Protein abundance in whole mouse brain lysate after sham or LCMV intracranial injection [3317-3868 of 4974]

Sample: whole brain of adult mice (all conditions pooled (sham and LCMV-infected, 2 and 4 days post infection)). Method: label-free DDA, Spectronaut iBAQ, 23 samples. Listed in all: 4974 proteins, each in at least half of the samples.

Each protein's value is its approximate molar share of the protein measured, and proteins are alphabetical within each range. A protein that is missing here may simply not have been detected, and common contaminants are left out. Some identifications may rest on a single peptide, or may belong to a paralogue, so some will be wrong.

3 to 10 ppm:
gene,protein_name
2900026A02Rik,RIKEN cDNA 2900026A02 gene
Aagab,Alpha- and gamma-adaptin-binding protein p34
Aars2,"Alanine--tRNA ligase, mitochondrial"
Abcb10,"ATP-binding cassette sub-family B member 10, mitochondrial"
Abl2,Tyrosine-protein kinase
Abtb3,Ankyrin repeat- and BTB/POZ domain-containing protein 3
Acad12,"Acyl-Coenzyme A dehydrogenase family, member 12"
Acat3,Acetyl-Coenzyme A acetyltransferase 3
Ace,Angiotensin-converting enzyme
Actl6a,Actin-like protein 6A
Ada,Adenosine deaminase
Adar,Double-stranded RNA-specific adenosine deaminase
Adgra1,Adhesion G protein-coupled receptor A1
Adgrb1,Adhesion G protein-coupled receptor B1
Adgrg1,Adhesion G-protein coupled receptor G1
Adra2a,Alpha-2A adrenergic receptor
Agap3,"Arf-GAP with GTPase, ANK repeat and PH domain-containing protein 3"
Ahnak,AHNAK nucleoprotein (desmoyokin)
Ahnak2,AHNAK nucleoprotein 2
Aifm2,Ferroptosis suppressor protein 1
Akap1,"A-kinase anchor protein 1, mitochondrial"
Akt2,RAC-beta serine/threonine-protein kinase
Alg1,Chitobiosyldiphosphodolichol beta-mannosyltransferase
Alg10b,"Dol-P-Glc:Glc(2)Man(9)GlcNAc(2)-PP-Dol alpha-1,2-glucosyltransferase"
Alg11,"GDP-Man:Man(3)GlcNAc(2)-PP-Dol alpha-1,2-mannosyltransferase"
Alpl,"Alkaline phosphatase, tissue-nonspecific isozyme"
Als2,Alsin
Amfr,E3 ubiquitin-protein ligase AMFR
Anapc1,Anaphase-promoting complex subunit 1
Anapc2,Anaphase-promoting complex subunit 2
Ankh,Mineralization regulator ANKH
Ankmy2,Ankyrin repeat and MYND domain-containing protein 2
Ankrd34b,Ankyrin repeat domain-containing protein 34B
Ankrd46,Ankyrin repeat domain-containing protein 46
Ap3b1,AP-3 complex subunit beta-1
Ap4e1,AP-4 complex subunit epsilon-1
Apoa2,Apolipoprotein A-II
Apoh,Beta-2-glycoprotein 1
Aqp1,Aquaporin-1
Arc,Activity-regulated cytoskeleton-associated protein
Arf2,ADP-ribosylation factor 2
Arfgef1,Brefeldin A-inhibited guanine nucleotide-exchange protein 1
Arhgap21,Rho GTPase-activating protein 21
Arih2,E3 ubiquitin-protein ligase ARIH2
Arl2bp,ADP-ribosylation factor-like protein 2-binding protein
Arpp21,cAMP-regulated phosphoprotein 21
Arsg,Arylsulfatase G
Asic1,Acid-sensing ion channel 1
Asphd1,Aspartate beta-hydroxylase domain-containing protein 1
Asphd2,Aspartate beta-hydroxylase domain-containing protein 2
Atg16l1,Autophagy-related protein 16-1
Atg2b,Autophagy-related protein 2 homolog B
Atp5a1,ATP synthase subunit alpha
Atp6v0a2,V-type proton ATPase 116 kDa subunit a 2
Atp8a2,Phospholipid-transporting ATPase IB
Atxn2,Ataxin-2
B4gat1,"Beta-1,4-glucuronyltransferase 1"
Babam1,BRISC and BRCA1-A complex member 1
Bag2,BAG family molecular chaperone regulator 2
Bcar1,Breast cancer anti-estrogen resistance protein 1
Bltp3b,Bridge-like lipid transfer protein family member 3B
Bnip3l,BCL2/adenovirus E1B 19 kDa protein-interacting protein 3-like
Borcs6,BLOC-1-related complex subunit 6
Brinp2,BMP/retinoic acid-inducible neural-specific protein 2
Brk1,Protein BRICK1
Bsdc1,BSD domain-containing protein 1
Bzw2,eIF5-mimic protein 1
C1ql3,Complement C1q-like protein 3
C9orf72,Guanine nucleotide exchange factor C9orf72 homolog
Ca10,Carbonic anhydrase-related protein 10
Camsap1,Calmodulin-regulated spectrin-associated protein 1
Cartpt,Cocaine- and amphetamine-regulated transcript protein
Casp3,Caspase-3
Ccdc43,Coiled-coil domain-containing protein 43
Cck,Cholecystokinin
Ccm2,Cerebral cavernous malformations protein 2 homolog
Cd2ap,CD2-associated protein
Cd2bp2,CD2 antigen cytoplasmic tail-binding protein 2
Cdc37l1,Hsp90 co-chaperone Cdc37-like 1
Cdc42se1,CDC42 small effector protein 1
Cdh10,Cadherin-10
Cdh11,Cadherin-11
Cdk16,Cyclin-dependent kinase 16
Cers2,Ceramide synthase 2
Cert1,Ceramide transfer protein
Cfap20,Cilia- and flagella-associated protein 20
Chat,Choline O-acetyltransferase
Chrm4,Muscarinic acetylcholine receptor M4
Ciao1,Probable cytosolic iron-sulfur protein assembly protein CIAO1
Ciao2a,Cytosolic iron-sulfur assembly component 2A
Clic6,Chloride intracellular channel protein 6
Clip3,CAP-Gly domain-containing linker protein 3
Cmtm6,CKLF-like MARVEL transmembrane domain-containing protein 6
Cnnm2,Metal transporter CNNM2
Cnnm3,Metal transporter CNNM3
Cnot2,CCR4-NOT transcription complex subunit 2
Cnot3,CCR4-NOT transcription complex subunit 3
Cnot7,CCR4-NOT transcription complex subunit 7
Cnpy4,Protein canopy homolog 4
Cnst,Consortin
Cntn4,Contactin-4
Col8a2,Collagen alpha-2(VIII) chain
Commd7,COMM domain-containing protein 7
Cox15,Heme A synthase COX15
Cpeb2,Cytoplasmic polyadenylation element-binding protein 2
Cpne7,Copine-7
Cradd,Death domain-containing protein CRADD
Creg1,Protein CREG1
Crocc,Rootletin
Csnk1e,Casein kinase I isoform epsilon
Ctif,CBP80/20-dependent translation initiation factor
Cybc1,Cytochrome b-245 chaperone 1
D17h6s53e,Uncharacterized protein C6orf47 homolog
Daglb,Diacylglycerol lipase-beta
Dcaf8,DDB1- and CUL4-associated factor 8
Ddrgk1,DDRGK domain-containing protein 1
Ddx23,RNA helicase
Dennd10,DENN domain-containing protein 10
Dennd11,DENN domain-containing protein 11
Dffa,DNA fragmentation factor subunit alpha
Dgkh,Diacylglycerol kinase
Dhx36,ATP-dependent DNA/RNA helicase DHX36
Diaph1,Protein diaphanous homolog 1
Dis3l2,DIS3-like exonuclease 2
Dmd,Dystrophin
Dnajc10,DnaJ homolog subfamily C member 10
Dnajc27,DnaJ homolog subfamily C member 27
Dnajc9,DnaJ homolog subfamily C member 9
Dpy30,Protein dpy-30 homolog
Dus3l,tRNA-dihydrouridine(47) synthase
Dym,Dymeclin
Edc3,Enhancer of mRNA-decapping protein 3
Eefsec,Selenocysteine-specific elongation factor
Ehbp1,EH domain-binding protein 1
Eif2b5,Translation initiation factor eIF2B subunit epsilon
Eif5a2,Eukaryotic translation initiation factor 5A-2
Eif5b,Eukaryotic translation initiation factor 5B
Elac1,Zinc phosphodiesterase ELAC protein 1
Elp4,Elongator complex protein 4
Erbin,Erbin
Erlec1,Endoplasmic reticulum lectin 1
Erlin1,Erlin-1
Etfrf1,Electron transfer flavoprotein regulatory factor 1
Evi2a,Protein EVI2A
Exosc8,Exosome complex component RRP43
Fads6,Fatty acid desaturase 6
Fam120b,Constitutive coactivator of peroxisome proliferator-activated receptor gamma
Fam151b,Protein FAM151B
Fam163b,Protein FAM163B
Fam20b,Glycosaminoglycan xylosylkinase
Fam81a,Protein FAM81A
Fam91a1,Protein FAM91A1
Fbxl15,F-box/LRR-repeat protein 15
Fbxl22,F-box and leucine-rich protein 22
Fbxo42,F-box only protein 42
Fbxo6,F-box only protein 6
Fcsk,L-fucose kinase
Fen1,Flap endonuclease 1
Ferry3,FERRY endosomal RAB5 effector complex subunit 3
Fip1l1,Pre-mRNA 3'-end-processing factor FIP1
Fkbp15,FK506-binding protein 15
Foxred1,FAD-dependent oxidoreductase domain-containing protein 1
Frmd8,FERM domain-containing protein 8
Fyttd1,UAP56-interacting factor
Gabrd,Gamma-aminobutyric acid receptor subunit delta
Gadd45gip1,Large ribosomal subunit protein mL64
Galc,Galactocerebrosidase
Galm,Galactose mutarotase
Galnt16,Polypeptide N-acetylgalactosaminyltransferase 16
Gba1,Lysosomal acid glucosylceramidase
Gc,Vitamin D-binding protein
Gldc,"Glycine dehydrogenase (decarboxylating), mitochondrial"
Gm1604b,"Gene model 1604B, (NCBI)"
Gna12,Guanine nucleotide-binding protein subunit alpha-12
Gorasp1,Golgi reassembly-stacking protein 1
Gosr1,Golgi SNAP receptor complex member 1
Gpc4,Glypican-4
Grid2ip,Delphilin
Grik2,"Glutamate receptor ionotropic, kainate 2"
Gspt2,Eukaryotic peptide chain release factor GTP-binding subunit ERF3B
Gzmb,"Granzyme B(G,H)"
Hace1,E3 ubiquitin-protein ligase HACE1
Hars2,"Histidine--tRNA ligase, mitochondrial"
Hdac1,Histone deacetylase 1
Hectd1,HECT-type E3 ubiquitin transferase
Hectd4,HECT domain E3 ubiquitin protein ligase 4
Hecw2,E3 ubiquitin-protein ligase HECW2
Heph,Hephaestin
Herc4,Probable E3 ubiquitin-protein ligase HERC4
Hmbs,Porphobilinogen deaminase
Hsd17b7,3-keto-steroid reductase/17-beta-hydroxysteroid dehydrogenase 7
Hspa12b,Heat shock 70 kDa protein 12B
Hspa13,Heat shock 70 kDa protein 13
Hspb8,Heat shock protein beta-8
Htatsf1,17S U2 SnRNP complex component HTATSF1
Htra1,Serine protease HTRA1
Ifit1,Antiviral innate immune response effector IFIT1
Ift25,Intraflagellar transport protein 25 homolog
Igtp,Immunity-related GTPase family M protein 3
Il1rap,Interleukin-1 receptor accessory protein
Inpp5k,Inositol polyphosphate 5-phosphatase K
Ip6k1,Inositol hexakisphosphate kinase 1
Ipcef1,Interactor protein for cytohesin exchange factors 1
Iqcb1,IQ calmodulin-binding motif-containing protein 1
Itch,E3 ubiquitin-protein ligase Itchy
Jph3,Junctophilin-3
Kazn,Kazrin
Kbtbd2,Kelch repeat and BTB domain-containing protein 2
Kcnip3,Calsenilin
Kcnj3,G protein-activated inward rectifier potassium channel 1
Kif3b,Kinesin-like protein KIF3B
Kif3c,Kinesin-like protein KIF3C
Krt18,"Keratin, type I cytoskeletal 18"
Lama5,Laminin subunit alpha-5
Lancl3,LanC-like protein 3
Larp6,La-related protein 6
Lbr,Delta(14)-sterol reductase LBR
Lgals3bp,Galectin-3-binding protein
Lhfpl3,LHFPL tetraspan subfamily member 3 protein
Limd2,LIM domain-containing protein 2
Lingo2,Leucine-rich repeat and immunoglobulin-like domain-containing nogo receptor-interacting protein 2
Litaf,Lipopolysaccharide-induced tumor necrosis factor-alpha factor homolog
Lmbrd2,G-protein coupled receptor-associated protein LMBRD2
Lpp,Lipoma-preferred partner homolog
Lrba,Lipopolysaccharide-responsive and beige-like anchor protein
Lrfn1,Leucine-rich repeat and fibronectin type III domain-containing protein 1
Lrrtm1,Leucine-rich repeat transmembrane neuronal protein 1
Lrrtm3,Leucine-rich repeat transmembrane neuronal protein 3
Lrsam1,E3 ubiquitin-protein ligase LRSAM1
Lsm1,U6 snRNA-associated Sm-like protein LSm1
Lsm14b,Protein LSM14 homolog B
Luc7l3,Luc7-like protein 3
Lyrm1,LYR motif-containing protein 1
Lyz2,Lysozyme C-2
Lzts1,Leucine zipper putative tumor suppressor 1
Maged1,Melanoma-associated antigen D1
Maged2,MAGE family member D2
Map4k2,Mitogen-activated protein kinase kinase kinase kinase 2
Mapk14,Mitogen-activated protein kinase 14
Mark4,MAP/microtubule affinity-regulating kinase 4
Mfn1,Mitofusin-1
Mgrn1,E3 ubiquitin-protein ligase MGRN1
Mia3,Transport and Golgi organization protein 1 homolog
Mid1ip1,Mid1-interacting protein 1
Minpp1,Multiple inositol polyphosphate phosphatase 1
Mios,GATOR2 complex protein MIOS
Mipep,Mitochondrial intermediate peptidase
Mmaa,"Methylmalonic aciduria type A homolog, mitochondrial"
Morn4,MORN repeat-containing protein 4
Mrpl37,Large ribosomal subunit protein mL37
Mrpl44,Large ribosomal subunit protein mL44
Mrpl47,Large ribosomal subunit protein uL29m
Mrpl54,Large ribosomal subunit protein mL54
Mrps5,Small ribosomal subunit protein uS5m
Mta2,Metastasis-associated protein MTA2
Mthfd2l,"Bifunctional methylenetetrahydrofolate dehydrogenase/cyclohydrolase 2, mitochondrial"
Mtif2,"Translation initiation factor IF-2, mitochondrial"
Mtrex,Exosome RNA helicase MTR4
Mug1,Murinoglobulin-1
Mybbp1a,Myb-binding protein 1A
Myh10,Myosin-10
Myl12a,"Myosin, light chain 12A, regulatory, non-sarcomeric"
Mzt2,Mitotic-spindle organizing protein 2
Nanp,N-acylneuraminate-9-phosphatase
Napepld,N-acyl-phosphatidylethanolamine-hydrolyzing phospholipase D
Naprt,Nicotinate phosphoribosyltransferase
Ndufaf7,"Protein arginine methyltransferase NDUFAF7, mitochondrial"
Nek9,Serine/threonine-protein kinase Nek9
Nfix,Nuclear factor 1
Niban2,Protein Niban 2
Nlgn4l,Neuroligin 4-like
Npc1,NPC intracellular cholesterol transporter 1
Npepl1,Probable aminopeptidase NPEPL1
Nrp1,Neuropilin-1
Nsun2,RNA cytosine C(5)-methyltransferase NSUN2
Nubp1,Cytosolic Fe-S cluster assembly factor NUBP1
Nup107,Nuclear pore complex protein Nup107
Nup54,Nuclear pore complex protein Nup54
Nxn,Nucleoredoxin
Odr4,Protein odr-4 homolog
Olfm3,Noelin-3
Ormdl2,ORM1-like protein 2
Pag1,Phosphoprotein associated with glycosphingolipid-enriched microdomains 1
Pak5,Serine/threonine-protein kinase PAK 5
Pals1,Protein PALS1
Pank2,"Pantothenate kinase 2, mitochondrial"
Panx2,Pannexin-2
Pcdhgc5,Pcdhgc5 protein
Pcif1,mRNA (2'-O-methyladenosine-N(6)-)-methyltransferase
Pcmtd1,Protein-L-isoaspartate O-methyltransferase domain-containing protein 1
Pdcd4,Programmed cell death protein 4
Pdcl3,Phosducin-like protein 3
Pde4a,"3',5'-cyclic-AMP phosphodiesterase 4A"
Pdx1,Pancreas/duodenum homeobox protein 1
Pdzd8,PDZ domain-containing protein 8
Phkg1,"Phosphorylase b kinase gamma catalytic chain, skeletal muscle/heart isoform"
Phlda3,Pleckstrin homology-like domain family A member 3
Pik3r1,Phosphatidylinositol 3-kinase regulatory subunit alpha
Pitpnm3,Membrane-associated phosphatidylinositol transfer protein 3
Plppr1,Phospholipid phosphatase-related protein type 1
Pmch,Pro-MCH
Pnck,Calcium/calmodulin-dependent protein kinase type 1B
Pofut2,GDP-fucose protein O-fucosyltransferase 2
Poglut1,Protein O-glucosyltransferase 1
Polr2b,DNA-directed RNA polymerase II subunit RPB2
Polr2e,"DNA-directed RNA polymerases I, II, and III subunit RPABC1"
Polr2g,DNA-directed RNA polymerase II subunit RPB7
Polr2i,DNA-directed RNA polymerase II subunit RPB9
Pon3,Serum paraoxonase/lactonase 3
Ppfia4,Liprin-alpha 4
Ppig,Peptidyl-prolyl cis-trans isomerase G
Ppm1l,Protein phosphatase 1L
Ppp1r13b,Apoptosis-stimulating of p53 protein 1
Ppp1r16a,Protein phosphatase 1 regulatory subunit 16A
Ppp1r16b,Protein phosphatase 1 regulatory inhibitor subunit 16B
Ppp1r3f,Protein phosphatase 1 regulatory subunit 3F
Ppp2r2c,Serine/threonine-protein phosphatase 2A 55 kDa regulatory subunit B gamma isoform
Ppp6r1,Serine/threonine-protein phosphatase 6 regulatory subunit 1
Prkaa2,5'-AMP-activated protein kinase catalytic subunit alpha-2
Prkab1,5'-AMP-activated protein kinase subunit beta-1
Prkci,Protein kinase C iota type
Prpf4,U4/U6 small nuclear ribonucleoprotein Prp4
Prrc2a,Protein PRRC2A
Prune2,Protein prune homolog 2
Psd,PH and SEC7 domain-containing protein 1
Psen1,Presenilin-1
Ptdss2,Phosphatidylserine synthase 2
Pum1,Pumilio homolog 1
Q6PIU9,Uncharacterized protein FLJ45252 homolog
Q9CYS6,Uncharacterized protein C2orf72 homolog
Q9D9H8,Mitochondrial protein C2orf69 homolog
Qtrt1,Queuine tRNA-ribosyltransferase catalytic subunit 1
Rabl2,Rab-like protein 2A
Rabl3,Rab-like protein 3
Ralyl,RNA-binding Raly-like protein
Rap2c,Ras-related protein Rap-2c
Raph1,Ras association (RalGDS/AF-6) and pleckstrin homology domains 1
Rars2,"Probable arginine--tRNA ligase, mitochondrial"
Rbm10,RNA-binding protein 10
Rbm15b,Putative RNA-binding protein 15B
Rbm17,Splicing factor 45
Rbm22,Pre-mRNA-splicing factor RBM22
Rbsn,Rabenosyn-5
Rgs3,Regulator of G-protein signaling 3
Rhof,Rho-related GTP-binding protein RhoF
Rilpl1,RILP-like protein 1
Rims2,Regulating synaptic membrane exocytosis 2
Rin1,Ras and Rab interactor 1
Ripor1,Rho family-interacting cell polarization regulator 1
Rnf114,E3 ubiquitin-protein ligase RNF114
Rnf126,E3 ubiquitin-protein ligase RNF126
Rpia,Ribose-5-phosphate isomerase
Rsl1d1,Ribosomal L1 domain-containing protein 1
Rtkn,Rhotekin
Rufy1,RUN and FYVE domain-containing protein 1
S100a10,Protein S100-A10
Samd14,Sterile alpha motif domain-containing protein 14
Sart1,U4/U6.U5 tri-snRNP-associated protein 1
Sash1,SAM and SH3 domain-containing protein 1
Sat2,Thialysine N-epsilon-acetyltransferase
Scfd2,Sec1 family domain-containing protein 2
Scg3,Secretogranin-3
Sco2,"Protein SCO2 homolog, mitochondrial"
Scpep1,Retinoid-inducible serine carboxypeptidase
Sdsl,Serine dehydratase-like
Sel1l,Protein sel-1 homolog 1
Selenow,Selenoprotein W
Sema4b,Semaphorin-4B
Sema4d,Semaphorin-4D
Serpina1e,Alpha-1-antitrypsin 1-5
Serpinc1,Antithrombin-III
Sf3b5,Splicing factor 3B subunit 5
Shd,SH2 domain-containing adapter protein D
Shf,SH2 domain-containing adapter protein F
Skic2,Superkiller complex protein 2
Slc1a1,Excitatory amino acid transporter 3
Slc20a1,Sodium-dependent phosphate transporter 1
Slc22a4,Solute carrier family 22 member 4
Slc25a19,Mitochondrial thiamine pyrophosphate carrier
Slc25a33,Solute carrier family 25 member 33
Slc25a36,Solute carrier family 25 member 36
Slc29a1,Equilibrative nucleoside transporter 1
Slc38a2,Sodium-coupled neutral amino acid symporter 2
Slc39a6,Zinc transporter ZIP6
Slc6a3,Sodium-dependent dopamine transporter
Slc6a4,Sodium-dependent serotonin transporter
Slc7a3,Cationic amino acid transporter 3
Slc8a3,Sodium/calcium exchanger 3
Sltm,SAFB-like transcription modulator
Smad4,Mothers against decapentaplegic homolog 4
Smarcb1,SWI/SNF-related matrix-associated actin-dependent regulator of chromatin subfamily B member 1
Smarce1,SWI/SNF-related matrix-associated actin-dependent regulator of chromatin subfamily E member 1
Snrk,SNF-related serine/threonine-protein kinase
Sntb2,Beta-2-syntrophin
Snx32,Sorting nexin-32
Socs3,Suppressor of cytokine signaling 3
Sorl1,Sortilin-related receptor
Sos1,Son of sevenless homolog 1
Spag1,Sperm-associated antigen 1
Spag7,Sperm-associated antigen 7
Spata2l,Spermatogenesis-associated protein 2-like protein
Spcs3,Signal peptidase complex subunit 3
Spin1,Spindlin-1
Srpra,Signal recognition particle receptor subunit alpha
Srrm2,Serine/arginine repetitive matrix protein 2
Stard7,"StAR-related lipid transfer protein 7, mitochondrial"
Stk25,Serine/threonine-protein kinase 25
Stk4,Serine/threonine-protein kinase 4
Stom,Stomatin
Strada,STE20-related kinase adapter protein alpha
Strip2,Striatin-interacting proteins 2
Stx18,Syntaxin-18
Stx5,Syntaxin-5
Susd2,Sushi domain-containing protein 2
Syap1,Synapse-associated protein 1
Synj1,Synaptojanin-1
Synj2bp,Synaptojanin-2-binding protein
Tab1,TGF-beta-activated kinase 1 and MAP3K7-binding protein 1
Tapt1,Transmembrane anterior posterior transformation protein 1
Tbc1d13,TBC1 domain family member 13
Tbce,Tubulin-specific chaperone E
Tbck,TBC domain-containing protein kinase-like protein
Tbl2,Transducin beta-like protein 2
Tceal1,Transcription elongation factor A protein-like 1
Tdrp,Testis development-related protein
Tex2,Testis-expressed protein 2
Tex264,Testis-expressed protein 264 homolog
Tha1,L-threonine aldolase
Thnsl2,Threonine synthase-like 2
Timm8b,Mitochondrial import inner membrane translocase subunit Tim8 B
Tle5,TLE family member 5
Tmcc2,Transmembrane and coiled-coil domains protein 2
Tmem121b,Transmembrane protein 121B
Tmem126b,"Complex I assembly factor TMEM126B, mitochondrial"
Tmem132b,Transmembrane protein 132B
Tmem177,Transmembrane protein 177
Tmem258,Dolichyl-diphosphooligosaccharide--protein glycosyltransferase subunit TMEM258
Tmem38a,Trimeric intracellular cation channel type A
Tmem41b,Transmembrane protein 41B
Tmem47,Transmembrane protein 47
Tmem97,Sigma intracellular receptor 2
Tmod3,Tropomodulin-3
Tnfaip8l3,Tumor necrosis factor alpha-induced protein 8-like protein 3
Tomm7,Mitochondrial import receptor subunit TOM7 homolog
Tp53bp1,TP53-binding protein 1
Tpm2,Tropomyosin beta chain
Ttc19,"Tetratricopeptide repeat protein 19, mitochondrial"
Ttc38,Tetratricopeptide repeat protein 38
Ttyh2,Protein tweety homolog 2
Tubgcp3,Gamma-tubulin complex component 3
Txndc15,Thioredoxin domain-containing protein 15
Txnl4a,Thioredoxin-like protein 4A
Tyw5,tRNA wybutosine-synthesizing protein 5
U2surp,U2 snRNP-associated SURP motif-containing protein
Ubac2,Ubiquitin-associated domain-containing protein 2
Ube2g1,Ubiquitin-conjugating enzyme E2 G1
Ube2g2,Ubiquitin-conjugating enzyme E2 G2
Ube3b,Ubiquitin-protein ligase E3B
Ubl7,Ubiquitin-like protein 7
Ubxn7,UBX domain-containing protein 7
Uevld,Ubiquitin-conjugating enzyme E2 variant 3
Ufl1,E3 UFM1-protein ligase 1
Uhrf1bp1,UHRF1 (ICBP90)-binding protein 1
Upf3b,UPF3 regulator of nonsense transcripts homolog B (yeast)
Urm1,Ubiquitin-related modifier 1
Vps13a,Intermembrane lipid transfer protein VPS13A
Vps41,Vacuolar protein sorting-associated protein 41 homolog
Wars2,"Tryptophan--tRNA ligase, mitochondrial"
Washc2,WASH complex subunit 2
Washc4,WASH complex subunit 4
Wdr18,WD repeat-containing protein 18
Wdr45b,WD repeat domain phosphoinositide-interacting protein 3
Wrnip1,ATPase WRNIP1
Xpnpep3,Xaa-Pro aminopeptidase 3
Xrn2,5'-3' exoribonuclease 2
Yme1l1,ATP-dependent zinc metalloprotease YME1L1
Ypel5,Protein yippee-like 5
Ythdf3,YTH domain-containing family protein 3
Zc3h12b,Zinc finger CCCH-type-containing 12B
Zc3h15,Zinc finger CCCH domain-containing protein 15
Zmat2,Zinc finger matrin-type protein 2
Znf22,Zinc finger protein 22
Zw10,Centromere/kinetochore protein zw10 homolog
Zyg11b,Protein zyg-11 homolog B

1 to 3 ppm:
gene_name,protein
Abca2,ATP-binding cassette sub-family A member 2
Abcg1,ATP-binding cassette sub-family G member 1
Abhd17c,Alpha/beta hydrolase domain-containing protein 17C
Abhd5,1-acylglycerol-3-phosphate O-acyltransferase ABHD5
Ankrd13a,Ankyrin repeat domain-containing protein 13A
Arhgef10,Rho guanine nucleotide exchange factor 10
Astn2,Astrotactin-2
Cdkn2aip,CDKN2A-interacting protein
Cggbp1,CGG triplet repeat-binding protein 1
Cpsf3,Cleavage and polyadenylation specificity factor subunit 3
Ctdnep1,CTD nuclear envelope phosphatase 1
Dapk3,Death-associated protein kinase 3
Dars2,"Aspartate--tRNA ligase, mitochondrial"
Diablo,Diablo IAP-binding mitochondrial protein
Dnajc16,DnaJ homolog subfamily C member 16
Eef1akmt2,EEF1A lysine methyltransferase 2
Elovl4,Very long chain fatty acid elongase 4
Entpd3,Ectonucleoside triphosphate diphosphohydrolase 3
Fam171b,Protein FAM171B
Fuca1,Tissue alpha-L-fucosidase
Gabrr1,Gamma-aminobutyric acid receptor subunit rho-1
Gbf1,Golgi-specific brefeldin A-resistance guanine nucleotide exchange factor 1
Golga5,Golgin subfamily A member 5
Gpat4,Glycerol-3-phosphate acyltransferase 4
Gstm2,Glutathione S-transferase Mu 2
Gstm4,Glutathione S-transferase Mu 4
Gstt3,Glutathione S-transferase theta-3
Heatr3,HEAT repeat-containing protein 3
Ighv1-31,Immunoglobulin heavy variable 1-31
Il1rapl1,Interleukin-1 receptor accessory protein-like 1
Ipo11,Importin-11
Kctd6,BTB/POZ domain-containing protein KCTD6
Klc4,Kinesin light chain 4
Kndc1,Kinase non-catalytic C-lobe domain-containing protein 1
Lama2,Laminin subunit alpha-2
Lmcd1,LIM and cysteine-rich domains protein 1
Micall1,MICAL-like protein 1
Mrpl28,Large ribosomal subunit protein bL28m
Naa35,"N-alpha-acetyltransferase 35, NatC auxiliary subunit"
Nudt19,Acyl-coenzyme A diphosphatase NUDT19
Nudt7,Peroxisomal coenzyme A diphosphatase NUDT7
Nup133,Nuclear pore complex protein Nup133
Nup37,Nucleoporin Nup37
Orm1,Alpha-1-acid glycoprotein 1
Osbpl9,Oxysterol-binding protein
Pdf,"Peptide deformylase, mitochondrial"
Plpp4,Phospholipid phosphatase 4
Ppat,Amidophosphoribosyltransferase
Prr36,Proline-rich 36
Ptprf,Receptor-type tyrosine-protein phosphatase F
Rab13,Ras-related protein Rab-13
Rab37,Ras-related protein Rab-37
Slc18a2,Synaptic vesicular amine transporter
Slc25a24,Mitochondrial adenyl nucleotide antiporter SLC25A24
Slc25a31,ADP/ATP translocase 4
Slc5a3,Sodium/myo-inositol cotransporter
Smndc1,Survival of motor neuron-related-splicing factor 30
Snx24,Sorting nexin-24
Tenm4,Teneurin-4
Tgfbrap1,Transforming growth factor-beta receptor-associated protein 1
Tlcd1,TLC domain-containing protein 1
Tmcc3,Transmembrane and coiled-coil domain protein 3
Tspan31,Tetraspanin-31
Ubr1,E3 ubiquitin-protein ligase UBR1
Upf2,Regulator of nonsense transcripts 2
Uvrag,UV radiation resistance-associated protein
Vti1a,Vesicle transport through interaction with t-SNAREs homolog 1A
Yod1,Ubiquitin thioesterase OTU1